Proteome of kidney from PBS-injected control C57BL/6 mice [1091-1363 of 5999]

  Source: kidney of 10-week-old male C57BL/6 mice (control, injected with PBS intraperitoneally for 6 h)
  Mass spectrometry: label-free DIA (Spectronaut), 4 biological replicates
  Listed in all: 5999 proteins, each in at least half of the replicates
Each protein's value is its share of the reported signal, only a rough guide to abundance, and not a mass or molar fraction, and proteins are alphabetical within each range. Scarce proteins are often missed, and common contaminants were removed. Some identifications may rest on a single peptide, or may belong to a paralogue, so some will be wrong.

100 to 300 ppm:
  ATP-citrate synthase (Acly) [Q91V92]
  Cytosolic acyl coenzyme A thioester hydrolase (Acot7) [Q91V12]
  Acylphosphatase-1 (Acyp1) [P56376]
  1-acyl-sn-glycerol-3-phosphate acyltransferase gamma (Agpat3) [Q9D517]
  Alkyldihydroxyacetonephosphate synthase, peroxisomal (Agps) [Q8C0I1]
  1,5-anhydro-D-fructose reductase (Akr1e2) [Q9DCT1]
  Actin-related protein 2/3 complex subunit 1A (Arpc1a) [Q9R0Q6]
  Copper transport protein ATOX1 (Atox1) [O08997]
  Biglycan (Bgn) [P28653]
  Transcription factor BTF3 homolog 4 (Btf3l4) [Q9CQH7]
  Calcium-regulated heat stable protein 1 (Carhsp1) [Q9CR86]
  Caveolae-associated protein 1 (Cavin1) [O54724]
  Coiled-coil alpha-helical rod protein 1 (Cchcr1) [Q8K2I2]
  Clathrin interactor 1 (Clint1) [Q99KN9]
  Clusterin (Clu) [Q06890]
  COP9 signalosome complex subunit 4 (Cops4) [O88544]
  Atypical kinase COQ8A, mitochondrial (Coq8a) [Q60936]
  Decorin (Dcn) [P28654]
  DnaJ homolog subfamily A member 3, mitochondrial (Dnaja3) [Q99M87]
  Cytoplasmic dynein 1 intermediate chain 2 (Dync1i2) [O88487]
  Eukaryotic translation initiation factor 3 subunit E (Eif3e) [P60229]
  Eukaryotic translation initiation factor 4B (Eif4b) [Q8BGD9]
  Epidermal growth factor receptor kinase substrate 8-like protein 2 (Eps8l2) [Q99K30]
  rRNA 2'-O-methyltransferase fibrillarin (Fbl) [P35550]
  FGGY carbohydrate kinase domain-containing protein (Fggy) [A2AJL3]
  RNA-binding protein FUS (Fus) [P56959]
  Ras GTPase-activating protein-binding protein 1 (G3bp1) [P97855]
  Glutaryl-CoA dehydrogenase, mitochondrial (Gcdh) [Q60759]
  Beta-1,3-galactosyl-O-glycosyl-glycoprotein beta-1,6-N-acetylglucosaminyltransferase (Gcnt1) [Q09324]
  Beta-galactosidase (Glb1) [P23780]
  Glycine dehydrogenase (decarboxylating), mitochondrial (Gldc) [Q91W43]
  Guanine nucleotide-binding protein G(i) subunit alpha-1 (Gnai1) [B2RSH2]
  Glutathione S-transferase theta-3 (Gstt3) [Q99L20]
  Insulin-degrading enzyme (Ide) [Q9JHR7]
  Importin subunit beta-1 (Kpnb1) [P70168]
  LIM domain and actin-binding protein 1 (Lima1) [Q9ERG0]
  Amine oxidase [flavin-containing] A (Maoa) [Q64133]
  Mannose-P-dolichol utilization defect 1 protein (Mpdu1) [Q9R0Q9]
  Mitochondrial carrier homolog 1 (Mtch1) [Q791T5]
  Myeloid-derived growth factor (Mydgf) [Q9CPT4]
  Nucleolar protein 10 (Nol10) [Q5RJG1]
  BOS complex subunit NOMO1 (Nomo1) [Q6GQT9]
  Nuclear migration protein nudC (Nudc) [O35685]
  Diphosphoinositol polyphosphate phosphohydrolase 2 (Nudt4) [Q8R2U6]
  Ig kappa chain V-II region 26-10 (P01631)
  Sister chromatid cohesion protein PDS5 homolog B (Pds5b) [Q4VA53]
  Serine/threonine-protein phosphatase PP1-beta catalytic subunit (Ppp1cb) [P62141]
  26S proteasome regulatory subunit 4 (Psmc1) [P62192]
  26S proteasome regulatory subunit 6A (Psmc3) [O88685]
  26S proteasome non-ATPase regulatory subunit 3 (Psmd3) [P14685]
  Polypyrimidine tract-binding protein 3 (Ptbp3) [Q8BHD7]
  Ras-related protein Rab-5B (Rab5b) [P61021]
  Ribosome-binding protein 1 (Rrbp1) [Q99PL5]
  Splicing factor 3B subunit 1 (Sf3b1) [Q99NB9]
  Na(+)/dicarboxylate cotransporter 3 (Slc13a3) [Q91Y63]
  Sodium/mannose cotransporter SLC5A10 (Slc5a10) [Q5SWY8]
  Sodium- and chloride-dependent transporter XTRP3B (Slc6a20b) [O88575]
  Lupus La protein homolog (Ssb) [P32067]
  Heterogeneous nuclear ribonucleoprotein Q (Syncrip) [Q7TMK9]
  Talin-2 (Tln2) [Q71LX4]
  Mitochondrial import receptor subunit TOM40 homolog (Tomm40) [Q9QYA2]
  Thioredoxin domain-containing protein 5 (Txndc5) [Q91W90]
  Valine--tRNA ligase (Vars1) [Q9Z1Q9]
  Synaptic vesicle membrane protein VAT-1 homolog (Vat1) [Q62465]
  Vacuolar protein sorting-associated protein 26A (Vps26a) [P40336]
  von Willebrand factor A domain-containing protein 5A (Vwa5a) [Q99KC8]

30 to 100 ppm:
  Peroxisomal succinyl-coenzyme A thioesterase (Acot4) [Q8BWN8]
  Acyl-coenzyme A thioesterase 8 (Acot8) [P58137]
  Acyl-coenzyme A synthetase ACSM5, mitochondrial (Acsm5) [Q8BGA8]
  Adenylosuccinate synthetase isozyme 2 (Adss2) [P46664]
  Agrin (Agrn) [A2ASQ1]
  Alpha-2-HS-glycoprotein (Ahsg) [P29699]
  Allograft inflammatory factor 1-like (Aif1l) [Q9EQX4]
  A-kinase anchor protein 1, mitochondrial (Akap1) [O08715]
  Annexin A1 (Anxa1) [P10107]
  Annexin A3 (Anxa3) [O35639]
  AP-1 complex subunit mu-1 (Ap1m1) [P35585]
  AP-3 complex subunit beta-1 (Ap3b1) [Q9Z1T1]
  ADP-ribosylation factor-like protein 1 (Arl1) [P61211]
  ADP-ribosylation factor-like protein 8B (Arl8b) [Q9CQW2]
  Arsenite methyltransferase (As3mt) [Q91WU5]
  Outer mitochondrial transmembrane helix translocase (Atad1) [Q9D5T0]
  Bifunctional purine biosynthesis protein ATIC (Atic) [Q9CWJ9]
  Zinc-alpha-2-glycoprotein (Azgp1) [Q64726]
  Betaine--homocysteine S-methyltransferase 1 (Bhmt) [O35490]
  Flavin reductase (NADPH) (Blvrb) [Q923D2]
  Barttin (Bsnd) [Q8VIM4]
  eIF5-mimic protein 2 (Bzw1) [Q9CQC6]
  Carbonic anhydrase 1 (Ca1) [P13634]
  Carbonic anhydrase 14 (Ca14) [Q9WVT6]
  Calmodulin-like protein 4 (Calml4) [Q91WQ9]
  Calpain-1 catalytic subunit (Capn1) [O35350]
  T-complex protein 1 subunit epsilon (Cct5) [P80316]
  Cadherin-related family member 5 (Cdhr5) [Q8VHF2]
  Mitochondrial intermembrane space import and assembly protein 40 (Chchd4) [Q8VEA4]
  Charged multivesicular body protein 4b (Chmp4b) [Q9D8B3]
  Calcineurin B homologous protein 1 (Chp1) [P61022]
  ATP-dependent clpX-like chaperone, mitochondrial (Clpx) [Q9JHS4]
  Clathrin light chain A (Clta) [O08585]
  Cytochrome c oxidase assembly factor 3 homolog, mitochondrial (Coa3) [Q9D2R6]
  Catechol O-methyltransferase (Comt) [O88587]
  Catechol O-methyltransferase domain-containing protein 1 (Comtd1) [Q8BIG7]
  Coatomer subunit beta (Copb1) [Q9JIF7]
  2-methoxy-6-polyprenyl-1,4-benzoquinol methylase, mitochondrial (Coq5) [Q9CXI0]
  Cytochrome c oxidase subunit 7A1, mitochondrial (Cox7a1) [P56392]
  Copine-1 (Cpne1) [Q8C166]
  Carboxypeptidase Q (Cpq) [Q9WVJ3]
  Rootletin (Crocc) [Q8CJ40]
  Peroxisomal carnitine O-octanoyltransferase (Crot) [Q9DC50]
  Exportin-2 (Cse1l) [Q9ERK4]
  Cystatin-B (Cstb) [Q62426]
  Catenin beta-1 (Ctnnb1) [Q02248]
  Lanosterol 14-alpha demethylase (Cyp51a1) [Q8K0C4]
  Drebrin-like protein (Dbnl) [Q62418]
  m7GpppX diphosphatase (Dcps) [Q9DAR7]
  Dynactin subunit 2 (Dctn2) [Q99KJ8]
  Aromatic-L-amino-acid decarboxylase (Ddc) [O88533]
  ATP-dependent RNA helicase DDX1 (Ddx1) [Q91VR5]
  Protein DEK (Dek) [Q7TNV0]
  Trans-1,2-dihydrobenzene-1,2-diol dehydrogenase (Dhdh) [Q9DBB8]
  Dehydrogenase/reductase SDR family member 11 (Dhrs11) [Q3U0B3]
  ATP-dependent RNA helicase DHX15 (Dhx15) [O35286]
  ATP-dependent RNA helicase A (Dhx9) [O70133]
  Dihydrolipoyllysine-residue acetyltransferase component of pyruvate dehydrogenase complex, mitochondrial (Dlat) [Q8BMF4]
  DnaJ homolog subfamily A member 2 (Dnaja2) [Q9QYJ0]
  DnaJ homolog subfamily C member 3 (Dnajc3) [Q91YW3]
  Dedicator of cytokinesis protein 1 (Dock1) [Q8BUR4]
  Dipeptidyl peptidase 2 (Dpp7) [Q9ET22]
  3-beta-hydroxysteroid-Delta(8),Delta(7)-isomerase (Ebp) [P70245]
  Early endosome antigen 1 (Eea1) [Q8BL66]
  EH domain-containing protein 1 (Ehd1) [Q9WVK4]
  Eukaryotic translation initiation factor 2 subunit 2 (Eif2s2) [Q99L45]
  Eukaryotic translation initiation factor 3 subunit B (Eif3b) [Q8JZQ9]
  Eukaryotic translation initiation factor 3 subunit F (Eif3f) [Q9DCH4]
  Eukaryotic translation initiation factor 3 subunit H (Eif3h) [Q91WK2]
  Eukaryotic translation initiation factor 3 subunit L (Eif3l) [Q8QZY1]
  Eukaryotic initiation factor 4A-III (Eif4a3) [Q91VC3]
  Eukaryotic translation initiation factor 5 (Eif5) [P59325]
  Junctional adhesion molecule A (F11r) [O88792]
  Prothrombin (F2) [P19221]
  Oxaloacetate tautomerase FAHD1, mitochondrial (Fahd1) [Q8R0F8]
  Fatty acid synthase (Fasn) [P19096]
  Fibroblast growth factor 1 (Fgf1) [P61148]
  Peptidyl-prolyl cis-trans isomerase FKBP5 (Fkbp5) [Q64378]
  FUN14 domain-containing protein 2 (Fundc2) [Q9D6K8]
  Glucose-6-phosphate 1-dehydrogenase X (G6pdx) [Q00612]
  N-acetylgalactosamine-6-sulfatase (Galns) [Q571E4]
  2-amino-3-ketobutyrate coenzyme A ligase, mitochondrial (Gcat) [O88986]
  Golgi apparatus protein 1 (Glg1) [Q61543]
  Glutaredoxin-3 (Glrx3) [Q9CQM9]
  GMP synthase [glutamine-hydrolyzing] (Gmps) [Q3THK7]
  Guanine nucleotide-binding protein subunit alpha-13 (Gna13) [P27601]
  Gephyrin (Gphn) [Q8BUV3]
  G-protein coupled receptor family C group 5 member C (Gprc5c) [Q8K3J9]
  COP9 signalosome complex subunit 1 (Gps1) [Q99LD4]
  Histone H1.5 (H1-5) [P43276]
  Beta-hexosaminidase subunit beta (Hexb) [P20060]
  Heterochromatin protein 1-binding protein 3 (Hp1bp3) [Q3TEA8]
  GTPase HRas (Hras) [Q61411]
  Heat shock factor-binding protein 1 (Hsbp1) [Q9CQZ1]
  Heat shock 70 kDa protein 12A (Hspa12a) [Q8K0U4]
  Heat shock protein beta-1 (Hspb1) [P14602]
  Heat shock protein 105 kDa (Hsph1) [Q61699]
  Isoleucine--tRNA ligase, cytoplasmic (Iars1) [Q8BU30]
  Ras GTPase-activating-like protein IQGAP2 (Iqgap2) [Q3UQ44]
  Immunity-related GTPase family M protein 1 (Irgm1) [Q60766]
  Integrin alpha-6 (Itga6) [Q61739]
  Inter-alpha-trypsin inhibitor heavy chain H2 (Itih2) [Q61703]
  Inosine triphosphate pyrophosphatase (Itpa) [Q9D892]
  BTB/POZ domain-containing protein KCTD12 (Kctd12) [Q6WVG3]
  KH domain-containing, RNA-binding, signal transduction-associated protein 3 (Khdrbs3) [Q9R226]
  Laminin subunit alpha-5 (Lama5) [Q61001]
  Laminin subunit beta-2 (Lamb2) [Q61292]
  Ragulator complex protein LAMTOR3 (Lamtor3) [O88653]
  Lysosomal acid lipase/cholesteryl ester hydrolase (Lipa) [Q9Z0M5]
  Alpha-2-macroglobulin receptor-associated protein (Lrpap1) [P55302]
  Microtubule-associated protein tau (Mapt) [P10637]
  Matrin-3 (Matr3) [Q8K310]
  NADP-dependent malic enzyme, mitochondrial (Me3) [Q8BMF3]
  Methionine aminopeptidase 2 (Metap2) [O08663]
  Lactadherin (Mfge8) [P21956]
  Migration and invasion enhancer 1 (Mien1) [Q9CQ86]
  Malectin (Mlec) [Q6ZQI3]
  Methylthioribose-1-phosphate isomerase (Mri1) [Q9CQT1]
  Large ribosomal subunit protein mL43 (Mrpl43) [Q99N89]
  Small ribosomal subunit protein bS1m (Mrps28) [Q9CY16]
  Mitochondrial amidoxime reducing component 2 (Mtarc2) [Q922Q1]
  Cytochrome c oxidase subunit 1 (Mtco1) [P00397]
  Unconventional myosin-XVIIIa (Myo18a) [Q9JMH9]
  Nascent polypeptide-associated complex subunit alpha, muscle-specific form (Naca) [P70670]
  N-acetyltransferase 8F1 (Nat8f1) [Q9JIZ0]
  NADH dehydrogenase [ubiquinone] 1 alpha subcomplex subunit 12 (Ndufa12) [Q7TMF3]
  NADH dehydrogenase [ubiquinone] 1 alpha subcomplex subunit 6 (Ndufa6) [Q9CQZ5]
  NFU1 iron-sulfur cluster scaffold homolog, mitochondrial (Nfu1) [Q9QZ23]
  GTPase NRas (Nras) [P08556]
  Uridine diphosphate glucose pyrophosphatase NUDT14 (Nudt14) [Q9D142]
  OCIA domain-containing protein 1 (Ociad1) [Q9CRD0]
  Ubiquitin thioesterase OTUB1 (Otub1) [Q7TQI3]
  Ig kappa chain V-III region 50S10.1 (P03977)
  Platelet-activating factor acetylhydrolase IB subunit beta (Pafah1b1) [P63005]
  Phosphoenolpyruvate carboxykinase [GTP], mitochondrial (Pck2) [Q8BH04]
  Programmed cell death protein 10 (Pdcd10) [Q8VE70]
  Programmed cell death protein 6 (Pdcd6) [P12815]
  Programmed cell death 6-interacting protein (Pdcd6ip) [Q9WU78]
  [Pyruvate dehydrogenase (acetyl-transferring)] kinase isozyme 2, mitochondrial (Pdk2) [Q9JK42]
  [Pyruvate dehydrogenase (acetyl-transferring)] kinase isozyme 3, mitochondrial (Pdk3) [Q922H2]
  ATP-dependent 6-phosphofructokinase, liver type (Pfkl) [P12382]
  ATP-dependent 6-phosphofructokinase, muscle type (Pfkm) [P47857]
  Phosphopentomutase (Pgm2) [Q7TSV4]
  Phosphoacetylglucosamine mutase (Pgm3) [Q9CYR6]
  Phosphatidylinositol-binding clathrin assembly protein (Picalm) [Q7M6Y3]
  Presequence protease, mitochondrial (Pitrm1) [Q8K411]
  Phosphomannomutase 2 (Pmm2) [Q9Z2M7]
  Polymerase delta-interacting protein 2 (Poldip2) [Q91VA6]
  Serine/threonine-protein phosphatase with EF-hands 2 (Ppef2) [O35385]
  Peptidyl-prolyl cis-trans isomerase C (Ppic) [P30412]
  Pre-mRNA-processing factor 19 (Prpf19) [Q99KP6]
  Proteasome subunit beta type-7 (Psmb7) [P70195]
  26S proteasome regulatory subunit 8 (Psmc5) [P62196]
  26S proteasome non-ATPase regulatory subunit 11 (Psmd11) [Q8BG32]
  26S proteasome non-ATPase regulatory subunit 12 (Psmd12) [Q9D8W5]
  26S proteasome non-ATPase regulatory subunit 2 (Psmd2) [Q8VDM4]
  Proteasome inhibitor PI31 subunit (Psmf1) [Q8BHL8]
  Prostaglandin reductase-3 (Ptgr3) [Q8BGC4]
  Transcriptional regulator protein Pur-beta (Purb) [O35295]
  UPF0598 protein C8orf82 homolog (Q8VE95)
  Glutamine--tRNA ligase (Qars1) [Q8BML9]
  Ras-related protein Rab-6A (Rab6a) [P35279]
  Ran-specific GTPase-activating protein (Ranbp1) [P34022]
  RNA-binding protein 3 (Rbm3) [O89086]
  RNA-binding protein 47 (Rbm47) [Q91WT8]
  RNA binding motif protein, X-linked-like-1 (Rbmxl1/Rbmx) [Q91VM5]
  Receptor expression-enhancing protein 6 (Reep6) [Q9JM62]
  Regulator of microtubule dynamics protein 3 (Rmdn3) [Q3UJU9]
  RNA-binding protein with serine-rich domain 1 (Rnps1) [Q99M28]
  Large ribosomal subunit protein uL11 (Rpl12) [P35979]
  Large ribosomal subunit protein eL20 (Rpl18a) [P62717]
  Large ribosomal subunit protein uL23 (Rpl23a) [P62751]
  Large ribosomal subunit protein eL38 (Rpl38) [Q9JJI8]
  Small ribosomal subunit protein uS17 (Rps11) [P62281]
  NAD(P)H oxidoreductase RTN4IP1, mitochondrial (Rtn4ip1) [Q924D0]
  Deoxynucleoside triphosphate triphosphohydrolase SAMHD1 (Samhd1) [Q60710]
  SAP domain-containing ribonucleoprotein (Sarnp) [Q9D1J3]
  Septin-9 (Septin9) [Q80UG5]
  SERPINE1 mRNA-binding protein 1 (Serbp1) [Q9CY58]
  Mitochondrial coenzyme A transporter SLC25A42 (Slc25a42) [Q8R0Y8]
  Multidrug and toxin extrusion protein 1 (Slc47a1) [Q8K0H1]
  Sodium-coupled monocarboxylate transporter 1 (Slc5a8) [Q8BYF6]
  E3 ubiquitin-protein ligase SMURF1 (Smurf1) [Q9CUN6]
  Sorting nexin-5 (Snx5) [Q9D8U8]
  Sorbin and SH3 domain-containing protein 2 (Sorbs2) [Q3UTJ2]
  Signal recognition particle 9 kDa protein (Srp9) [P49962]
  Single-stranded DNA-binding protein, mitochondrial (Ssbp1) [Q9CYR0]
  Dolichyl-diphosphooligosaccharide--protein glycosyltransferase subunit STT3A (Stt3a) [P46978]
  Succinyl-CoA:glutarate CoA-transferase (Sugct) [Q7TNE1]
  Sulfotransferase 1C2 (Sult1c2) [Q9D939]
  Translational activator of cytochrome c oxidase 1 (Taco1) [Q8K0Z7]
  Threonine--tRNA ligase 1, cytoplasmic (Tars1) [Q9D0R2]
  Thyroid hormone receptor-associated protein 3 (Thrap3) [Q569Z6]
  Mitochondrial import inner membrane translocase subunit TIM44 (Timm44) [O35857]
  Mitochondrial import inner membrane translocase subunit TIM50 (Timm50) [Q9D880]
  Transmembrane protein 65 (Tmem65) [Q4VAE3]
  Tropomodulin-3 (Tmod3) [Q9JHJ0]
  Transcription intermediary factor 1-beta (Trim28) [Q62318]
  Tetraspanin-9 (Tspan9) [Q8BJU2]
  Ubiquitin-conjugating enzyme E2 D3 (Ube2d3/Ube2d2) [P61079]
  Ufm1-specific protease 2 (Ufsp2) [Q99K23]
  Uroporphyrinogen decarboxylase (Urod) [P70697]
  Ubiquitin carboxyl-terminal hydrolase 14 (Usp14) [Q9JMA1]
  Vesicle-associated membrane protein 8 (Vamp8) [O70404]
  Vesicle-associated membrane protein-associated protein A (Vapa) [Q9WV55]
  Vacuolar protein sorting-associated protein 29 (Vps29) [Q9QZ88]
  Zyxin (Zyx) [Q62523]